TG 16:1_40:3

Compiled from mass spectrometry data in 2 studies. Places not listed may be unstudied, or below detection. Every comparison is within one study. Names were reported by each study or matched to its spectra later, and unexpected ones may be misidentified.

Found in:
liver (Mus musculus)  1 study
liver tumor (Mus musculus)  1 study

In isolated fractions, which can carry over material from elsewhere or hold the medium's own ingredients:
SH-SY5Y cells, endolysosomes (Homo sapiens)  1 study

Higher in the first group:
high fat diet vs control diet, both PBS injected — liver of adult male C57BL/6N mice — 5.6x (n=4)